== Trypanosoma cruzi Nucleoporin NSP1-like C-terminal domain-containing protein (TCDM_10094) ==

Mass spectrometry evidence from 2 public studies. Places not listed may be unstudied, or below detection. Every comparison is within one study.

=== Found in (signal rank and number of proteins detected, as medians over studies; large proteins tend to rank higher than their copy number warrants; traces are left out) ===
cultured cells (Trypanosoma cruzi with Rattus norvegicus) | rank 1700 of 3100 (1 study)
cultured cells | rank 1900 of 3500 (2 studies, 1800 to 2000)

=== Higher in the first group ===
Trypanosoma cruzi Sylvio X10 metacyclic trypomastigotes purified from culture vs Trypanosoma cruzi Sylvio X10 epimastigotes from axenic culture; metacyclic trypomastigotes vs epimastigotes: 1.5-fold (n=4)
Trypanosoma cruzi Sylvio X10 amastigotes purified from infected H9-C2 cardiomyocyte cultures vs Trypanosoma cruzi Sylvio X10 epimastigotes from axenic culture; amastigotes vs epimastigotes: 1.8-fold (n=4)
Trypanosoma cruzi Sylvio X10 cell culture-derived trypomastigotes from infected H9-C2 cardiomyocyte cultures vs Trypanosoma cruzi Sylvio X10 epimastigotes from axenic culture; cell-derived trypomastigotes vs epimastigotes: 1.5-fold (n=4)